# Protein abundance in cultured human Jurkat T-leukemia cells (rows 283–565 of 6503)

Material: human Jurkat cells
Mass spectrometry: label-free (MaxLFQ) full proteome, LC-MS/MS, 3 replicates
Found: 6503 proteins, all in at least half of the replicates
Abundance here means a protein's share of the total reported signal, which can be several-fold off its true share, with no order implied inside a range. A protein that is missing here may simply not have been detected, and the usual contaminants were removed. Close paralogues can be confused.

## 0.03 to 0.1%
ATP-binding cassette sub-family E member 1 (ABCE1) [P61221]
Aconitate hydratase, mitochondrial (ACO2) [Q99798]
Cytosolic acyl coenzyme A thioester hydrolase (ACOT7) [O00154]
Alpha-actinin-1 (ACTN1) [P12814]
Double-stranded RNA-specific adenosine deaminase (ADAR) [P55265]
Activator of 90 kDa heat shock protein ATPase homolog 1 (AHSA1) [O95433]
Aldo-keto reductase family 1 member B1 (AKR1B1) [P15121]
Fructose-bisphosphate aldolase C (ALDOC) [P09972]
THO complex subunit 4 (ALYREF) [Q86V81]
Acidic leucine-rich nuclear phosphoprotein 32 family member B (ANP32B) [Q92688]
Annexin A11 (ANXA11) [P50995]
AP-2 complex subunit beta (AP2B1) [P63010]
DNA repair nuclease/redox regulator APEX1 (APEX1) [P27695]
Adenine phosphoribosyltransferase (APRT) [P07741]
ADP-ribosylation factor 1 (ARF1/ARF3) [P84077]
Rho GDP-dissociation inhibitor 1 (ARHGDIA) [P52565]
Actin-related protein 2/3 complex subunit 1B (ARPC1B) [O15143]
ATPase family AAA domain-containing protein 3A (ATAD3A) [Q9NVI7]
Atlastin-3 (ATL3) [Q6DD88]
Sodium/potassium-transporting ATPase subunit alpha-1 (ATP1A1) [P05023]
Sarcoplasmic/endoplasmic reticulum calcium ATPase 2 (ATP2A2) [P16615]
ATP synthase F(1) complex subunit gamma, mitochondrial (ATP5F1C) [P36542]
ATP synthase peripheral stalk subunit b, mitochondrial (ATP5PB) [P24539]
BAG family molecular chaperone regulator 2 (BAG2) [O95816]
Mitotic checkpoint protein BUB3 (BUB3) [O43684]
Splicing factor C9orf78 (C9orf78) [Q9NZ63]
Multifunctional protein CAD (CAD) [P27708]
Caprin-1 (CAPRIN1) [Q14444]
F-actin-capping protein subunit alpha-1 (CAPZA1) [P52907]
F-actin-capping protein subunit alpha-2 (CAPZA2) [P47755]
Chromobox protein homolog 3 (CBX3) [Q13185]
Cell cycle and apoptosis regulator protein 2 (CCAR2) [Q8N163]
Cell division control protein 42 homolog (CDC42) [P60953]
Cyclin-dependent kinase 1 (CDK1) [P06493]
Chromodomain-helicase-DNA-binding protein 4 (CHD4) [Q14839]
Cysteine and histidine-rich domain-containing protein 1 (CHORDC1) [Q9UHD1]
Chloride intracellular channel protein 1 (CLIC1) [O00299]
Cytosolic non-specific dipeptidase (CNDP2) [Q96KP4]
Coatomer subunit alpha (COPA) [P53621]
Coatomer subunit beta' (COPB2) [P35606]
Coactosin-like protein (COTL1) [Q14019]
Cytochrome c oxidase subunit 4 isoform 1, mitochondrial (COX4I1) [P13073]
Citrate synthase, mitochondrial (CS) [O75390]
Cold shock domain-containing protein E1 (CSDE1) [O75534]
Cystatin-B (CSTB) [P04080]
CTP synthase 1 (CTPS1) [P17812]
Drebrin (DBN1) [Q16643]
ATP-dependent RNA helicase DDX1 (DDX1) [Q92499]
Probable ATP-dependent RNA helicase DDX17 (DDX17) [Q92841]
Probable ATP-dependent RNA helicase DDX46 (DDX46) [Q7L014]
Protein diaphanous homolog 1 (DIAPH1) [O60610]
DNA (cytosine-5)-methyltransferase 1 (DNMT1) [P26358]
Dedicator of cytokinesis protein 2 (DOCK2) [Q92608]
Dipeptidyl peptidase 3 (DPP3) [Q9NY33]
Dihydropyrimidinase-related protein 2 (DPYSL2) [Q16555]
116 kDa U5 small nuclear ribonucleoprotein component (EFTUD2) [Q15029]
Eukaryotic translation initiation factor 2 subunit 1 (EIF2S1) [P05198]
Eukaryotic translation initiation factor 2 subunit 2 (EIF2S2) [P20042]
Eukaryotic translation initiation factor 2 subunit 3 (EIF2S3/EIF2S3B) [P41091]
Eukaryotic translation initiation factor 3 subunit B (EIF3B) [P55884]
Eukaryotic translation initiation factor 3 subunit C (EIF3C/EIF3CL) [Q99613]
Eukaryotic translation initiation factor 3 subunit F (EIF3F) [O00303]
Eukaryotic translation initiation factor 3 subunit L (EIF3L) [Q9Y262]
Eukaryotic initiation factor 4A-III (EIF4A3) [P38919]
Eukaryotic translation initiation factor 4B (EIF4B) [P23588]
Eukaryotic translation initiation factor 4 gamma 1 (EIF4G1) [Q04637]
Eukaryotic translation initiation factor 5B (EIF5B) [O60841]
ELAV-like protein 1 (ELAVL1) [Q15717]
Gamma-enolase (ENO2) [P09104]
Enhancer of rudimentary homolog (ERH) [P84090]
S-formylglutathione hydrolase (ESD) [P10768]
Ezrin (EZR) [P15311]
Phenylalanine--tRNA ligase beta subunit (FARSB) [Q9NSD9]
Squalene synthase (FDFT1) [P37268]
Flap endonuclease 1 (FEN1) [P39748]
Fermitin family homolog 3 (FERMT3) [Q86UX7]
Protein FMC1 homolog (FMC1/LUC7L2) [Q96HJ9]
FERM and PDZ domain-containing protein 3 (FRMPD3) [Q5JV73]
Far upstream element-binding protein 1 (FUBP1) [Q96AE4]
Ras GTPase-activating protein-binding protein 1 (G3BP1) [Q13283]
Glucose-6-phosphate 1-dehydrogenase (G6PD) [P11413]
Glycine--tRNA ligase (GARS1) [P41250]
Trifunctional purine biosynthetic protein adenosine-3 (GART) [P22102]
Lactoylglutathione lyase (GLO1) [Q04760]
Glyoxalase domain-containing protein 4 (GLOD4) [Q9HC38]
Glutamate dehydrogenase 1, mitochondrial (GLUD1/GLUD2) [P00367]
GMP synthase [glutamine-hydrolyzing] (GMPS) [P49915]
Guanine nucleotide-binding protein G(i) subunit alpha-2 (GNAI2) [P04899]
Glutathione reductase, mitochondrial (GSR) [P00390]
Glutathione S-transferase omega-1 (GSTO1) [P78417]
Histone H1.10 (H1-10) [Q92522]
Histone H1.3 (H1-3) [P16402]
Histone H2A.V (H2AZ2/H2AZ1) [Q71UI9]
Trifunctional enzyme subunit alpha, mitochondrial (HADHA) [P40939]
Host cell factor 1 (HCFC1) [P51610]
Hematopoietic lineage cell-specific protein (HCLS1) [P14317]
Adenosine 5'-monophosphoramidase HINT1 (HINT1) [P49773]
High mobility group protein HMG-I/HMG-Y (HMGA1) [P17096]
Hydroxymethylglutaryl-CoA synthase, cytoplasmic (HMGCS1) [Q01581]
Non-histone chromosomal protein HMG-14 (HMGN1) [P05114]
Non-histone chromosomal protein HMG-17 (HMGN2) [P05204]
Heterogeneous nuclear ribonucleoprotein A/B (HNRNPAB) [Q99729]
Heterogeneous nuclear ribonucleoprotein F (HNRNPF) [P52597]
Heterogeneous nuclear ribonucleoprotein H3 (HNRNPH3) [P31942]
Heterochromatin protein 1-binding protein 3 (HP1BP3) [Q5SSJ5]
3-hydroxyacyl-CoA dehydrogenase type-2 (HSD17B10) [Q99714]
Peroxisomal multifunctional enzyme type 2 (HSD17B4) [P51659]
17S U2 SnRNP complex component HTATSF1 (HTATSF1) [O43719]
E3 ubiquitin-protein ligase HUWE1 (HUWE1) [Q7Z6Z7]
Hypoxia up-regulated protein 1 (HYOU1) [Q9Y4L1]
Cation-independent mannose-6-phosphate receptor (IGF2R) [P11717]
Interleukin enhancer-binding factor 2 (ILF2) [Q12905]
Lysine--tRNA ligase (KARS1) [Q15046]
KH domain-containing, RNA-binding, signal transduction-associated protein 1 (KHDRBS1) [Q07666]
Kinesin-1 heavy chain (KIF5B) [P33176]
Kinectin (KTN1) [Q86UP2]
Cytosol aminopeptidase (LAP3) [P28838]
LIM and SH3 domain protein 1 (LASP1) [Q14847]
Delta(14)-sterol reductase LBR (LBR) [Q14739]
Galectin-1 (LGALS1) [P09382]
Lamin-B2 (LMNB2) [Q03252]
Leucine-rich repeat-containing protein 59 (LRRC59) [Q96AG4]
Microtubule-associated protein 4 (MAP4) [P27816]
Microtubule-associated protein RP/EB family member 1 (MAPRE1) [Q15691]
S-adenosylmethionine synthase isoform type-2 (MAT2A) [P31153]
NAD-dependent malic enzyme, mitochondrial (ME2) [P23368]
Large ribosomal subunit protein mL46 (MRPL46) [Q9H2W6]
Myb-binding protein 1A (MYBBP1A) [Q9BQG0]
Myosin regulatory light chain 12B (MYL12B) [O14950]
Myosin light polypeptide 6 (MYL6) [P60660]
Myosin light chain 6B (MYL6B) [P14649]
N-alpha-acetyltransferase 15, NatA auxiliary subunit (NAA15) [Q9BXJ9]
Nascent polypeptide-associated complex subunit alpha (NACA) [Q13765]
Nucleosome assembly protein 1-like 1 (NAP1L1) [P55209]
Nucleosome assembly protein 1-like 4 (NAP1L4) [Q99733]
Alpha-soluble NSF attachment protein (NAPA) [P54920]
RNA cytidine acetyltransferase (NAT10) [Q9H0A0]
Na(+)/H(+) exchange regulatory cofactor NHE-RF1 (NHERF1) [O14745]
Nucleolar and coiled-body phosphoprotein 1 (NOLC1) [Q14978]
Nucleolar protein 58 (NOP58) [Q9Y2X3]
Nucleoplasmin-3 (NPM3) [O75607]
RNA cytosine C(5)-methyltransferase NSUN2 (NSUN2) [Q08J23]
Nuclear pore complex protein Nup93 (NUP93) [Q8N1F7]
Polyadenylate-binding protein 4 (PABPC4) [Q13310]
Serine/threonine-protein kinase PAK 2 (PAK2) [Q13177]
Poly(rC)-binding protein 2 (PCBP2) [Q15366]
Programmed cell death 6-interacting protein (PDCD6IP) [Q8WUM4]
Protein disulfide-isomerase A6 (PDIA6) [Q15084]
Phosphatidylethanolamine-binding protein 1 (PEBP1) [P30086]
Prohibitin 1 (PHB1) [P35232]
Prohibitin-2 (PHB2) [Q99623]
Pinin (PNN) [Q9H307]
Purine nucleoside phosphorylase (PNP) [P00491]
Inorganic pyrophosphatase (PPA1) [Q15181]
Peptidyl-prolyl cis-trans isomerase B (PPIB) [P23284]
Peptidyl-prolyl cis-trans isomerase D (PPID) [Q08752]
Protein phosphatase 1G (PPM1G) [O15355]
Serine/threonine-protein phosphatase PP1-alpha catalytic subunit (PPP1CA) [P62136]
Prolyl endopeptidase (PREP) [P48147]
Glucosidase 2 subunit beta (PRKCSH) [P14314]
Prosaposin (PSAP) [P07602]
Phosphoserine aminotransferase (PSAT1) [Q9Y617]
PC4 and SFRS1-interacting protein (PSIP1) [O75475]
Proteasome subunit alpha type-2 (PSMA2) [P25787]
Proteasome subunit alpha type-4 (PSMA4) [P25789]
Proteasome subunit beta type-5 (PSMB5) [P28074]
Proteasome subunit beta type-6 (PSMB6) [P28072]
Proteasome subunit beta type-7 (PSMB7) [Q99436]
26S proteasome regulatory subunit 7 (PSMC2) [P35998]
26S proteasome non-ATPase regulatory subunit 1 (PSMD1) [Q99460]
26S proteasome non-ATPase regulatory subunit 11 (PSMD11) [O00231]
26S proteasome non-ATPase regulatory subunit 13 (PSMD13) [Q9UNM6]
26S proteasome non-ATPase regulatory subunit 2 (PSMD2) [Q13200]
26S proteasome non-ATPase regulatory subunit 3 (PSMD3) [O43242]
Tyrosine-protein phosphatase non-receptor type 6 (PTPN6) [P29350]
Receptor-type tyrosine-protein phosphatase C (PTPRC) [P08575]
Poly(U)-binding-splicing factor PUF60 (PUF60) [Q9UHX1]
Ras-related protein Rab-1A (RAB1A) [P62820]
Ras-related protein Rab-6A (RAB6A) [P20340]
Ras-related protein Rab-7a (RAB7A) [P51149]
Ras-related C3 botulinum toxin substrate 1 (RAC1) [P63000]
RNA-binding protein Raly (RALY) [Q9UKM9]
E3 SUMO-protein ligase RanBP2 (RANBP2) [P49792]
Rap1 GTPase-GDP dissociation stimulator 1 (RAP1GDS1) [P52306]
Arginine--tRNA ligase, cytoplasmic (RARS1) [P54136]
Histone-binding protein RBBP4 (RBBP4) [Q09028]
ATP-dependent DNA helicase Q1 (RECQL) [P46063]
Rho-related GTP-binding protein RhoG (RHOG) [P84095]
Replication protein A 70 kDa DNA-binding subunit (RPA1) [P27694]
Large ribosomal subunit protein uL13 (RPL13A) [P40429]
Large ribosomal subunit protein eL14 (RPL14) [P50914]
Large ribosomal subunit protein eL19 (RPL19) [P84098]
Large ribosomal subunit protein eL21 (RPL21) [P46778]
Large ribosomal subunit protein eL22 (RPL22) [P35268]
Large ribosomal subunit protein uL23 (RPL23A) [P62750]
Large ribosomal subunit protein eL24 (RPL24) [P83731]
Large ribosomal subunit protein eL27 (RPL27) [P61353]
Large ribosomal subunit protein uL15 (RPL27A) [P46776]
Large ribosomal subunit protein eL30 (RPL30) [P62888]
Large ribosomal subunit protein eL32 (RPL32) [P62910]
Large ribosomal subunit protein eL34 (RPL34) [P49207]
Large ribosomal subunit protein uL29 (RPL35) [P42766]
Large ribosomal subunit protein eL33 (RPL35A) [P18077]
Large ribosomal subunit protein eL43 (RPL37A) [P61513]
Large ribosomal subunit protein uL6 (RPL9) [P32969]
Large ribosomal subunit protein P1 (RPLP1) [P05386]
Dolichyl-diphosphooligosaccharide--protein glycosyltransferase subunit 2 (RPN2) [P04844]
Small ribosomal subunit protein uS15 (RPS13) [P62277]
Small ribosomal subunit protein uS9 (RPS16) [P62249]
Small ribosomal subunit protein uS10 (RPS20) [P60866]
Small ribosomal subunit protein uS12 (RPS23) [P62266]
Small ribosomal subunit protein eS26 (RPS26/RPS26P11) [P62854]
Small ribosomal subunit protein eS28 (RPS28) [P62857]
Ribosomal L1 domain-containing protein 1 (RSL1D1) [O76021]
RNA transcription, translation and transport factor protein (RTRAF) [Q9Y224]
RuvB-like 1 (RUVBL1) [Q9Y265]
RuvB-like 2 (RUVBL2) [Q9Y230]
Scaffold attachment factor B1 (SAFB) [Q15424]
SAP domain-containing ribonucleoprotein (SARNP) [P82979]
Serine--tRNA ligase, cytoplasmic (SARS1) [P49591]
Sterol carrier protein 2 (SCP2) [P22307]
Succinate dehydrogenase [ubiquinone] flavoprotein subunit, mitochondrial (SDHA) [P31040]
Septin-6 (SEPTIN6) [Q14141]
Splicing factor 3A subunit 1 (SF3A1) [Q15459]
Splicing factor 3B subunit 2 (SF3B2) [Q13435]
Sideroflexin-1 (SFXN1) [Q9H9B4]
S-phase kinase-associated protein 1 (SKP1) [P63208]
Solute carrier family 25 member 3 (SLC25A3) [Q00325]
ADP/ATP translocase 2 (SLC25A5) [P05141]
Amino acid transporter heavy chain SLC3A2 (SLC3A2) [P08195]
SWI/SNF-related matrix-associated actin-dependent regulator of chromatin subfamily A member 5 (SMARCA5) [O60264]
SWI/SNF complex subunit SMARCC1 (SMARCC1) [Q92922]
Structural maintenance of chromosomes protein 1A (SMC1A) [Q14683]
Structural maintenance of chromosomes protein 2 (SMC2) [O95347]
Structural maintenance of chromosomes protein 3 (SMC3) [Q9UQE7]
Structural maintenance of chromosomes protein 4 (SMC4) [Q9NTJ3]
U1 small nuclear ribonucleoprotein 70 kDa (SNRNP70) [P08621]
U1 small nuclear ribonucleoprotein A (SNRPA) [P09012]
Small nuclear ribonucleoprotein Sm D2 (SNRPD2) [P62316]
Small nuclear ribonucleoprotein Sm D3 (SNRPD3) [P62318]
Small nuclear ribonucleoprotein F (SNRPF) [P62306]
NHP2-like protein 1 (SNU13) [P55769]
Signal recognition particle 14 kDa protein (SRP14) [P37108]
Signal recognition particle subunit SRP68 (SRP68) [Q9UHB9]
Signal recognition particle subunit SRP72 (SRP72) [O76094]
Signal recognition particle 9 kDa protein (SRP9) [P49458]
Serine/arginine repetitive matrix protein 2 (SRRM2) [Q9UQ35]
Serrate RNA effector molecule homolog (SRRT) [Q9BXP5]
Serine/arginine-rich splicing factor 2 (SRSF2) [Q01130]
Serine/arginine-rich splicing factor 3 (SRSF3) [P84103]
Serine/arginine-rich splicing factor 6 (SRSF6) [Q13247]
Single-stranded DNA-binding protein, mitochondrial (SSBP1) [Q04837]
FACT complex subunit SSRP1 (SSRP1) [Q08945]
Serine-threonine kinase receptor-associated protein (STRAP) [Q9Y3F4]
Activated RNA polymerase II transcriptional coactivator p15 (SUB1) [P53999]
Protein SGT1 homolog (SUGT1) [Q9Y2Z0]
Small ubiquitin-related modifier 2 (SUMO2) [P61956]
Heterogeneous nuclear ribonucleoprotein Q (SYNCRIP) [O60506]
TATA-binding protein-associated factor 2N (TAF15) [Q92804]
Threonine--tRNA ligase 1, cytoplasmic (TARS1) [P26639]
Tubulin-specific chaperone A (TBCA) [O75347]
Transferrin receptor protein 1 (TFRC) [P02786]
Thyroid hormone receptor-associated protein 3 (THRAP3) [Q9Y2W1]
DNA topoisomerase 1 (TOP1) [P11387]
Tumor protein D52 (TPD52) [P55327]
Tropomyosin alpha-4 chain (TPM4) [P67936]
Tripeptidyl-peptidase 2 (TPP2) [P29144]
Nucleoprotein TPR (TPR) [P12270]
Translationally-controlled tumor protein (TPT1) [P13693]
Thioredoxin reductase 1, cytoplasmic (TXNRD1) [Q16881]
Splicing factor U2AF 65 kDa subunit (U2AF2) [P26368]
Ubiquitin-conjugating enzyme E2 N (UBE2N/UBE2NL) [P61088]
E3 ubiquitin-protein ligase UBR4 (UBR4) [Q5T4S7]
Cytochrome b-c1 complex subunit 1, mitochondrial (UQCRC1) [P31930]
Cytochrome b-c1 complex subunit 2, mitochondrial (UQCRC2) [P22695]
Ubiquitin carboxyl-terminal hydrolase 14 (USP14) [P54578]
Ubiquitin carboxyl-terminal hydrolase 7 (USP7) [Q93009]
Synaptic vesicle membrane protein VAT-1 homolog (VAT1) [Q99536]
Non-selective voltage-gated ion channel VDAC3 (VDAC3) [Q9Y277]
Vacuolar protein sorting-associated protein 35 (VPS35) [Q96QK1]
Serine/threonine-protein kinase VRK1 (VRK1) [Q99986]
Exportin-1 (XPO1) [O14980]
14-3-3 protein eta (YWHAH) [Q04917]